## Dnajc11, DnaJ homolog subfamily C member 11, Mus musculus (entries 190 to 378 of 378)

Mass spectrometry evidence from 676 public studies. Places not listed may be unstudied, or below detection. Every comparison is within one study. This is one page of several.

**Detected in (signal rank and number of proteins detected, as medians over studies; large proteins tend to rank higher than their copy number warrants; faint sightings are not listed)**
* cultured microglia [rank 2700 of 7000 (1 study)]
* Pfa1 cells [rank 2000 of 4100 (1 study)]
* subcutaneous white adipose tissue [rank 2500 of 6100 (3 studies, 1700 to 3800)]
* B16 cells [rank 2400 of 5600 (1 study)]
* Hoxb8-derived macrophages [rank 2300 of 5100 (2 studies, 2300 to 2400)]
* liver-recruited macrophages [rank 2200 of 4600 (1 study)]
* tendon [rank 1900 of 3600 (1 study)]
* bone marrow-derived macrophages [rank 2500 of 6200 (8 studies, middle half 2200 to 2700)]
* posterior presomitic mesoderm [rank 2800 of 7400 (1 study)]
* large intestine [rank 2800 of 7300 (1 study)]
* RAW264.7 cells [rank 2300 of 5100 (4 studies, 1600 to 2700)]
* neural stem cells [rank 2100 of 4000 (3 studies, 1900 to 2100)]
* late 2-cell embryo [rank 2400 of 5200 (2 studies, 1800 to 2900)]
* CD4+ T cells [rank 2800 of 7100 (6 studies, 1100 to 3900)]
* B cells [rank 2600 of 6000 (3 studies, 900 to 3200)]
* bone marrow-derived dendritic cells (Mus musculus with Murine coronavirus) [rank 1700 of 2600 (1 study)]
* spinal cord neural stem cells [rank 2400 of 5400 (1 study)]
* bone marrow-derived dendritic cells [rank 1700 of 2600 (1 study)]
* aortic root [rank 1600 of 2400 (1 study)]
* lineage-negative bone marrow cells [rank 2100 of 4000 (1 study)]
* gonadal adipose tissue [rank 2700 of 6400 (1 study)]
* cortical neurons (Mus musculus with West Nile virus) [rank 2300 of 4800 (1 study)]
* gonadal white adipocytes [rank 2900 of 7600 (1 study)]
* microglia [rank 2600 of 6000 (9 studies, middle half 1900 to 3300)]
* sublingual gland [rank 2100 of 3900 (1 study)]
* cardiac outflow tract [rank 2700 of 6200 (1 study)]
* peritoneal mast cells [rank 2400 of 4700 (1 study)]
* lung [rank 2600 of 5800 (15 studies, middle half 1900 to 2900)]
* splenic red pulp macrophages [rank 2800 of 6400 (1 study)]
* small cell lung cancer cells [rank 2600 of 5700 (1 study)]
* cortical cultures (Mus musculus with Human alphaherpesvirus 1) [rank 2200 of 4100 (1 study)]
* NIH-3T3 cells [rank 2500 of 5300 (6 studies, 1400 to 3700)]
* circle of Willis [rank 2200 of 4000 (1 study)]
* late 1-cell embryo [rank 2600 of 5200 (2 studies, 1800 to 3300)]
* pancreatic islets [rank 3000 of 7200 (4 studies, 1500 to 3900)]
* natural killer cells [rank 2400 of 4600 (2 studies, 2300 to 2500)]
* embryonic cerebral cortex [rank 2800 of 6200 (2 studies)]
* immortalized macrophages [rank 2600 of 4900 (1 study)]
* mesangial cells [rank 2200 of 3500 (1 study)]
* Hepa 1-6 cells [rank 3000 of 6100 (2 studies, 2600 to 3300)]
* peritoneal macrophages [rank 3100 of 6800 (1 study)]
* cecum [rank 2500 of 4200 (1 study)]
* lung adenocarcinoma cells [rank 2800 of 5500 (1 study)]
* naive CD8+ T cells [rank 2600 of 4700 (2 studies, 2600 to 2700)]
* hepatoma cells [rank 3600 of 8600 (1 study)]
* γδT17 cells [rank 3100 of 6100 (1 study)]
* NCU10K cells [rank 2400 of 3600 (1 study)]
* nucleus pulposus [rank 2600 of 4300 (1 study)]
* liver sinusoidal endothelial cells [rank 3200 of 6500 (1 study)]
* T-cell blasts [rank 2600 of 4100 (1 study)]
* cortical cultures [rank 2700 of 4200 (1 study)]
* GT1-7 cells [rank 2500 of 3700 (1 study)]
* lung tumor [rank 3100 of 5500 (1 study)]
* Hoxb8 progenitor cells [rank 2900 of 4800 (1 study)]
* marginal zone B cells [rank 3000 of 4900 (1 study)]
* splenic marginal zone B cells [rank 3000 of 4900 (1 study)]
* glomerular endothelial cells [rank 2700 of 4000 (1 study)]
* colon (Mus musculus with Citrobacter rodentium) [rank 3000 of 4700 (1 study)]
* E0771 cells [rank 3300 of 6000 (1 study)]
* AML cells [rank 3200 of 5600 (1 study)]
* bone marrow monocytes [rank 2800 of 4100 (1 study)]
* skin fibroblasts [rank 3200 of 5400 (1 study)]
* pericytes [rank 3200 of 5000 (1 study)]
* neocortex [rank 3300 of 5100 (1 study)]
* peritoneal exudate cells [rank 3200 of 4700 (1 study)]
* muscle stem cells [rank 3900 of 6900 (1 study)]
* blood myeloid cells [rank 4100 of 6000 (1 study)]
* pancreatic cancer cells [rank 4700 of 7100 (1 study)]
* mast cells [rank 4500 of 6600 (1 study)]

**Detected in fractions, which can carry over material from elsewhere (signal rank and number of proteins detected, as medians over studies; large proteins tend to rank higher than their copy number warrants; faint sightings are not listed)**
* spleen, integral membranes [rank 140 of 2200 (1 study)]
* hippocampus, autophagic vesicles [rank 160 of 1800 (1 study)]
* heart, integral membranes [rank 120 of 1100 (1 study)]
* C2C12 cells, nucleus [rank 350 of 5800 (1 study)]
* urinary bladder, integral membranes [rank 220 of 1800 (1 study)]
* heart, membranes [rank 320 of 3800 (2 studies, 310 to 320)]
* skeletal muscle, insoluble fraction [rank 230 of 1800 (1 study)]
* mesothelial cells, cytosol [rank 280 of 2600 (1 study)]
* forebrain, integral membranes [rank 250 of 1900 (1 study)]
* lung, integral membranes [rank 270 of 2200 (1 study)]
* kidney, integral membranes [rank 260 of 1700 (1 study)]
* prefrontal cortex, synaptic membranes [rank 390 of 3100 (1 study)]
* striatum, synaptic membranes [rank 410 of 3000 (1 study)]
* embryonic stem cells, nucleus [rank 630 of 6700 (1 study)]
* kidney, extracted fraction [rank 380 of 2300 (1 study)]
* skeletal muscle, integral membranes [rank 270 of 1100 (1 study)]
* brown adipose tissue, mitochondria [rank 310 of 1300 (4 studies, 290 to 440)]
* skeletal muscle, mitochondria [rank 270 of 1000 (1 study)]
* liver, mitochondria [rank 370 of 1800 (4 studies, 340 to 530)]
* intestine, integral membranes [rank 380 of 1900 (1 study)]
* brain, mitochondria [rank 430 of 2400 (3 studies, 330 to 490)]
* heart, mitochondria [rank 320 of 1300 (5 studies, 300 to 520)]
* kidney, mitochondria [rank 360 of 1600 (1 study)]
* brain, membranes [rank 590 of 3900 (3 studies, 550 to 800)]
* hippocampus, synaptic membranes [rank 500 of 2900 (1 study)]
* cerebral cortex, synaptosomes [rank 760 of 6400 (2 studies, 530 to 980)]
* gastrocnemius muscle, soluble fraction [rank 660 of 4300 (1 study)]
* heart, decellularized extracellular matrix [rank 540 of 2600 (1 study)]
* kidney tubular epithelial cells, mitochondria [rank 390 of 1400 (1 study)]
* B16-F10 cells, protein aggregates [rank 400 of 1400 (1 study)]
* retina photoreceptor segments, photoreceptor segments [rank 590 of 3000 (1 study)]
* brown adipocytes, mitochondria [rank 610 of 3200 (1 study)]
* primary hepatocytes, insoluble fraction [rank 500 of 2200 (1 study)]
* liver, membranes [rank 440 of 1600 (1 study)]
* mesothelial cells, membranes [rank 890 of 6000 (1 study)]
* cerebral cortex, synaptic fraction [rank 480 of 1700 (1 study)]
* neocortex, polysomes [rank 520 of 2000 (1 study)]
* spinal cord, insoluble fraction [rank 770 of 3800 (1 study)]
* hippocampus, synaptosomes [rank 880 of 5000 (3 studies, 680 to 1100)]
* retina, membranes [rank 840 of 4200 (1 study)]
* intestinal organoids, mitochondria [rank 690 of 2700 (1 study)]
* striatum synaptosomes, synaptosomes [rank 700 of 2500 (1 study)]
* cerebellum, synaptic membranes [rank 780 of 3000 (1 study)]
* synaptosomes [rank 840 of 3000 (1 study)]
* striatum, synaptosomes [rank 1400 of 7800 (1 study)]
* brain, synaptoneurosomes [rank 1000 of 4300 (1 study)]
* bone marrow, membranes [rank 1400 of 8500 (1 study)]
* liver, cytoplasm [rank 1300 of 6600 (1 study)]
* cerebral cortex, synaptoneurosomes [rank 1700 of 8600 (1 study)]
* brain and spinal cord, myelin [rank 1200 of 4400 (1 study)]
* cortical neuron soma, soma [rank 1400 of 5800 (1 study)]
* stem cells, chromatin [rank 1200 of 4300 (1 study)]
* liver, nuclear extract [rank 1600 of 6500 (1 study)]
* brain microvessels, microvascular fragments [rank 2200 of 9100 (1 study)]

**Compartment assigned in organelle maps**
* mitochondrion [cortical neurons, liver, E14TG2a cells, RAW264.7 cells]

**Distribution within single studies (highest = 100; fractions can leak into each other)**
* podocytes 100, mesangial cells 50, glomerular endothelial cells 36
* kidney 100, lung 20, thymus 10, spleen 8
* BV-2 cells 100, cultured microglia 51, microglia 38
* heart 100, brain 94, skeletal muscle 77, small intestine 67, down to lung 43
* dorsal spinal cord 100, sciatic nerve 60, paw skin 48, dorsal root ganglion 32
* fractions of 4T1 cells: motile vesicles 100, blebbisomes 49, 2800 g pellet 49, large extracellular vesicles 9, down to small extracellular vesicles 1

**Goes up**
* anti-IgM + anti-CD40 (40 h) vs naive, in B cells purified from lymph nodes of adult C57BL/6 mice: 1.7x (n=3)
* blastocyst vs full-grown oocyte, in blastocysts from C57BL/6J female x PWK/PhJ male mice, cultured in vitro from 8-cell embryos vs full-grown oocytes of C57BL/6J female mice: 1.9x (n=2)
* 4 weeks vs 1 week of age, in brain of C57BL/6J mice: 1.8x (n=9)
* cold (6 °C) for 24 h vs thermoneutrality (30 °C), in crude mitochondrial fraction from brown adipose tissue of adult mice: 1.6x (n=3)
* cold (6 °C) for 3 days vs thermoneutrality (30 °C), in crude mitochondrial fraction from brown adipose tissue of adult mice: 1.7x (n=3)
* cold (6 °C) for 7 days vs thermoneutrality (30 °C), in crude mitochondrial fraction from brown adipose tissue of adult mice: 3.4x (n=3)
* CD3/CD28 activation for 24 h vs non-stimulated, empty vector, in primary CD4+ T cells from mice transduced with an empty vector: 1.6x (n=4)
* CD3/CD28 activation for 48 h vs non-stimulated, empty vector, in primary CD4+ T cells from mice transduced with an empty vector: 1.7x (n=4)
* CD3/CD28 stimulation for 48 h vs not stimulated, Foxk1 knockout, in CD8+ T cells from wild-type mice: 1.5x (n=4)
* CYLD-deficient vs wild-type, day 4 of reprogramming, in mouse embryonic fibroblasts and early iPSC colonies during reprogramming with Yamanaka factors: 1.5x (n=3)
* COX10 knockout vs wild type, in gastrocnemius muscle of adult male mice: 2.5x (n=3)
* Ssbp1 knockout vs control, in ultrapure mitochondria isolated from hearts of 17-week-old mice: 1.5x (n=5)
* Mterf4 knockout vs control, in Percoll-purified mitochondria from hearts of mice: 2x (n=4)
* Twnk knockout vs control, in Percoll-purified mitochondria from hearts of mice: 1.7x (n=3)
* 4 weeks vs 1 week of age, in kidney of C57BL/6J mice: 1.9x (n=10)
* NPLC0393 vs no NPLC0393, both with CCl4, in liver of male C57BL/6 mice: 1.3x (n=3)
* IMT vs vehicle, both on a high-fat diet, in liver tissue of adult male C57BL/6N mice on a high-fat diet: 1.6x (n=3)
* liver-specific Lonp1 knockout vs wild type, in liver of mice: 1.9x (n=3)
* Ndufs4 knockout vs non-targeting control, in allograft tumors of mouse melanoma cells grown in C57BL/6 mice: 1.8x (n=4)
* 24 h 2D culture of primary hepatocytes vs whole liver, in primary hepatocytes isolated from liver of adult male C57BL/6NTac mice and 2D-cultured vs liver of adult male C57BL/6NTac mice: 9.2x (n=8)
* zygotene vs leptotene spermatocytes, in sorted male germ cells from mouse testis: 1.5x (n=3)
* cold (5 °C) vs thermoneutral (30 °C), 3 weeks, in subcutaneous white adipose tissue of male C57BL/6J mice: 2.3x (n=5)

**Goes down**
* wild-type C. rodentium-attached cells (6 dpi) vs uninfected, in EpCAM+ colonic epithelial cells sorted from distal colon of C57BL/6 mice: 1.4x (n=3)
* Usp30 knockout vs wild type, both restimulated with anti-CD3 for 4.5 h, in in vitro activated cytotoxic T lymphocytes from mouse, maintained in IL-2: 1.7x (n=4)
* medium from Atg7 knockout adipocytes vs medium from wild type adipocytes, both on high-fat diet, in medium conditioned for 24 h by gonadal white adipose tissue adipocytes from high-fat-diet-fed mice: 1.9x (n=4)
* heterozygous Chchd10 mutant knock-in vs wild type, in heart tissue of mice: 1.8x (n=4)
* Rbm20 P635L knock-in vs wild type, in NP-40 soluble fraction of left ventricles of 14-17 week old mice: 2x (n=6)
* Rbm20 R636Q knock-in vs wild type, in NP-40 soluble fraction of left ventricles of 14-17 week old mice: 2.4x (n=6)
* day 4 neutrophils vs day 0 progenitors, control cells, in neutrophils differentiated from mouse Hoxb8 cells for 4 days vs mouse Hoxb8 cell-derived progenitors, before differentiation: 1.5x (n=3)
* unilateral ureteral obstruction vs sham operation, in kidney of adult mice: 2.9x (n=5)
* CDAHFD vs regular chow, in liver of mice: 1.5x (n=6)
* E17 vs E15.5, in polysome fraction from neocortex of CD-1 mice: 1.7x (n=3)
* IFN-γ activation vs resting, in phagosomes isolated from RAW264.7 mouse macrophages: 3.5x (n=3)
* Pkp2 conditional knockout vs control, in right ventricle of mice: 1.6x (n=5)
* round spermatids vs late diplotene spermatocytes, in sorted male germ cells from mouse testis: 1.7x (n=3)
* Tmem232 knockout vs wild type, in sperm from the cauda epididymis of 8-week-old male mice: 1.8x (n=3)
* smooth muscle-specific LRP1 knockout vs wild type, in superior mesenteric artery of 14-week-old mice: 2x (n=4)

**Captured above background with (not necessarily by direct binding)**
* astrocyte TurboID endfoot pull-down vs tdTomato control pull-down, both LPS-injected, in streptavidin pull-downs of biotinylated proteins from isolated cortical blood vessels of adult mice with astrocyte-specific AAV expression: quantified only in TurboID LPS (n=3)
* FLAG-Eif4a2 isoform 1 pull-down vs empty FLAG vector, in anti-FLAG pull-downs from Eif4a2-knockout mouse embryonic stem cells: 7.2x (n=3)
* FLAG-Eif4a2 PTC pull-down vs empty FLAG vector, in anti-FLAG pull-downs from Eif4a2-knockout mouse embryonic stem cells: 5.3x (n=3)

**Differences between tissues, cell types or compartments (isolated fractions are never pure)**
* MoVes vs small EVs, in extracellular vesicles from mouse 4T1 breast cancer cells: 92x higher (n=3)
* MoVes vs large EVs, in extracellular vesicles from mouse 4T1 breast cancer cells: 8.9x higher (n=3)
* cerebellum vs hippocampus, males, in Mus musculus synaptic membranes: 1.7x lower (n=4)
* dorsal spinal cord vs dorsal root ganglia, in Mus musculus: 3.1x higher (n=6)
* heart vs skeletal muscle mitochondria, fed, in Mus musculus mitochondria: 1.9x lower (n=5)
* kidney vs liver, in Mus musculus mitochondria: 1.9x lower (n=5)
* kidney vs liver, ZT4, in Mus musculus nuclear extract: 2.1x lower (n=3)
* liver vs brain, in Mus musculus: 1.3x higher (n=2)
* lung vs kidney, in Mus musculus: 5.8x lower (n=3)
* sorted mast cells vs total peritoneal exudate cells, in Mus musculus: 2.4x higher (n=6)
* pDC vs cDC1, in Mus musculus: 1.7x higher (n=4)
* pDC vs cDC2, in Mus musculus: 1.5x higher (n=4)
* podocytes vs endothelial cells, in Mus musculus: 2.2x higher (n=5)
* preCFU-E vs preMegE, both wild type, in Mus musculus: 1.5x higher (n=3)
* outer nuclear layer vs photoreceptor segments, in control mice, in Mus musculus: 13x lower (n=6)
* right atrium vs right ventricle, in heart tissue of mice: 1.5x lower (n=3)
* type IIb vs type I fibers, in myosin-heavy-chain-immunolabeled, laser-microdissected skeletal muscle fibers from soleus and tibialis anterior of wild-type mice: 4.8x lower (n=15)
* type IIx vs type I fibers, in myosin-heavy-chain-immunolabeled, laser-microdissected skeletal muscle fibers from soleus and tibialis anterior of wild-type mice: 1.6x lower (n=13)
* epithelial cell-enriched fraction vs whole jejunum tissue, in Mus musculus: 1.5x higher (n=9)